**nop-1 (Pseudocleavage protein nop-1), Caenorhabditis elegans**

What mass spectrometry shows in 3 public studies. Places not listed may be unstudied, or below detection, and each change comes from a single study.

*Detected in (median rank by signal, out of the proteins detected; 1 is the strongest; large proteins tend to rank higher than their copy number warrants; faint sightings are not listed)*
- whole organism; no. 3300 of 5200 (2 studies, 3100 to 3500)
- young adult; no. 3800 of 5400 (1 study)

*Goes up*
- 1-day-old adult Caenorhabditis elegans wild-type worms; cisplatin (300 ug/ml, 6 h) vs untreated: 1.8x (n=4)
- 1-day-old adult Caenorhabditis elegans sek-1 mutant worms; cisplatin (300 ug/ml, 6 h) vs untreated, in sek-1 mutants: 1.7x (n=4)